Homo sapiens StAR-related lipid transfer protein 9 (STARD9) [Q9P2P6]

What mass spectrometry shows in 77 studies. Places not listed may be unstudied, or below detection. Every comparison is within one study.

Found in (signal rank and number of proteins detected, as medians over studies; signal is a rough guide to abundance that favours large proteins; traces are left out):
  myotubes; no. 540 of 4800 (1 study)
  bone marrow stromal stem cells; no. 1000 of 3700 (1 study)
  KM12C cells; no. 1600 of 6800 (1 study)
  SEM cells; no. 1800 of 8100 (1 study)
  mesenchymal stem cells; no. 1600 of 6800 (1 study)
  KM12SM cells; no. 1800 of 6700 (1 study)
  glioblastoma stem cells; no. 1100 of 2500 (1 study)
  tumor pericytes; no. 1700 of 5600 (1 study)
  HepAD38 cells; no. 1500 of 4400 (1 study)
  Capan-2 cells; no. 1100 of 2200 (1 study)
  CFPAC-1 cells; no. 1100 of 2100 (1 study)
  monocyte-derived macrophages; no. 2000 of 6300 (2 studies, 1800 to 2200)
  SCC61 cells; no. 1400 of 3300 (1 study)
  substantia nigra; no. 1800 of 5200 (1 study)
  CD8+ T cells; no. 1300 of 2600 (1 study)
  heart left ventricle; no. 1700 of 4000 (2 studies, 210 to 3200)
  CD4+ T cells; no. 2000 of 5200 (2 studies, 1300 to 2600)
  PC-3 cells; no. 2300 of 6900 (3 studies, 2100 to 4800)
  cardiac organoids; no. 2400 of 6600 (1 study)
  NCI-H1650 cells; no. 1700 of 3300 (1 study)
  THP-1 macrophages; no. 1900 of 3200 (2 studies, 230 to 3600)
  T cells; no. 2400 of 4400 (1 study)
  soleus muscle; no. 2900 of 5800 (1 study)
  liver; no. 2800 of 5400 (2 studies, 2100 to 3400)
  peripheral blood leukemia cells; no. 2800 of 5500 (1 study)
  A549 cells; no. 3400 of 7900 (5 studies, 1900 to 3900)
  UM-UC-3 cells; no. 2800 of 5200 (1 study)
  Caco-2 cells; no. 2800 of 5100 (2 studies, 710 to 4900)
  22Rv1 cells; no. 3000 of 5800 (2 studies, 2900 to 3200)
  left ventricle; no. 2900 of 5000 (1 study)
  prostate cancer cells; no. 3800 of 8400 (2 studies, 3300 to 4300)
  pancreatic cancer cells; no. 2600 of 4000 (1 study)
  keratinocytes; no. 2600 of 4000 (1 study)
  right atrium; no. 3000 of 5300 (1 study)
  prostate cancer organoids; no. 3600 of 7100 (1 study)
  D283 Med cells; no. 4300 of 9600 (1 study)
  gastric cancer cell lines; no. 3800 of 7500 (1 study)
  Ramos cells; no. 3600 of 6600 (1 study)
  THP-1 cells (Homo sapiens with Semliki Forest virus); no. 3100 of 4900 (1 study)
  left atrium; no. 3400 of 5300 (1 study)
  HCT116 cells; no. 3700 of 6200 (4 studies, 3100 to 3900)
  melanoma cells; no. 4000 of 7400 (1 study)
  colorectal tumor; no. 4800 of 10000 (1 study)
  HFFF-TERT fibroblasts (Homo sapiens with human cytomegalovirus); no. 3700 of 5800 (1 study)
  BT-549 cells; no. 4400 of 7500 (1 study)
  ovarian tumor; no. 4800 of 8900 (1 study)
  Calu-3 cells (Homo sapiens with Severe acute respiratory syndrome coronavirus 2); no. 4600 of 7500 (2 studies, 4300 to 5000)
  HFFF-TERT fibroblasts (Homo sapiens with Vaccinia virus); no. 4700 of 7200 (1 study)
  renal proximal tubular epithelial cells; no. 4400 of 6400 (1 study)
  iPSC-derived midbrain progenitor cells; no. 4600 of 6700 (1 study)
  T-REx-293 cells; no. 5300 of 8900 (1 study)
  Caco-2 cells (Homo sapiens with Severe acute respiratory syndrome coronavirus 2); no. 4900 of 7400 (1 study)
  HFFF-TERT fibroblasts; no. 4800 of 7000 (1 study)
  induced pluripotent stem cells; no. 5500 of 8700 (2 studies, 5300 to 5700)
  HAP1 cells; no. 5500 of 8300 (2 studies, 4700 to 6200)

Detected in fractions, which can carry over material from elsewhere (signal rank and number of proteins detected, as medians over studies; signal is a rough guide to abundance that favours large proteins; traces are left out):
  skin fibroblasts, extracellular vesicles; no. 72 of 520 (1 study)
  HEK293T cells, FUS droplets; no. 390 of 2400 (1 study)

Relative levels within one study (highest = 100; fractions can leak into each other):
  biliary tract cancer cell lines 100, autonomic ganglia cancer cell lines 79, soft tissue cancer cell lines 77, kidney cancer cell lines 75, down to haematopoietic and lymphoid cancer cell lines 38

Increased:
  human acute myeloid leukaemia cells | TGS1 knockdown vs control shRNA | 1.7-fold (n=3)
  primary B cells isolated from human peripheral blood and cultured | EBV infection (4 days) vs uninfected | 1.4-fold (n=3)
  primary B cells isolated from human peripheral blood and cultured | EBV infection (7 days) vs uninfected | 1.4-fold (n=3)
  primary B cells isolated from human peripheral blood and cultured | EBV infection (14 days) vs uninfected | 1.6-fold (n=3)
  primary B cells isolated from human peripheral blood and cultured | EBV infection (28 days) vs uninfected | 1.6-fold (n=3)
  human MDA-MB-231BR breast cancer cells | Plasmax vs DMEM culture medium | quantified only in Plasmax (n=3)
  in vitro stimulated primary human T cells | chronic vs acute stimulation at day 8 | 1.9-fold (n=3)

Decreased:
  human CRL-1620 brain cancer cells | Plasmax vs DMEM culture medium | quantified only in DMEM (n=3)
  human LNCaP prostate cancer cells vs human RWPE-1 benign prostate epithelial cells | LNCaP prostate cancer cells vs benign RWPE-1 cells, both in MEM | 1.6-fold (n=3)
  human PaTu-8902 pancreatic cancer cells | 5 uM brequinar (7 days) vs DMSO | 1.4-fold (n=3)
  human SW620 colorectal adenocarcinoma cells vs human SW480 colorectal adenocarcinoma cells | SW620 vs SW480 cells | 1.5-fold (n=3)

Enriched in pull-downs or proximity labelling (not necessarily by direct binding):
  anti-GFP co-IPs from human HEK293T cells expressing eGFP-tagged proteins | wild-type eGFP-FUS co-IP vs FLAG-eGFP control co-IP | quantified only in WT FUS (n=3)

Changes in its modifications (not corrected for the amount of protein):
  K570 acetylation (Q9P2P6): human HAP1 cells | MS-275 (3 µM, 6 h) vs untreated | 1.3-fold higher (n=3)
  K570 acetylation (Q9P2P6): human HAP1 cells | MS-275 (3 µM, 24 h) vs untreated | 3.2-fold higher (n=3)
  K570 acetylation (Q9P2P6): human HAP1 cells | HDAC3 knockout with catalytically inactive HDAC3 vs wild type | 1.7-fold higher (n=3)
  S3811 and/or S3813 and/or S3817 phosphorylation (Q9P2P6): human OVCAR-8 ovarian cancer cells | brigatinib (2.5 µM, 24 h) vs untreated | 2.9-fold lower (n=3)
  S946 and/or S951 phosphorylation (Q9P2P6): human PANC-1 pancreatic carcinoma cells | vvDD-IL2 vaccinia virus infection vs mock | 2.5-fold higher (n=4)
  T1169 phosphorylation (Q9P2P6): human pluripotent stem cells differentiating into cerebral organoids | 8 days vs 0 min of differentiation | 17-fold higher (n=4)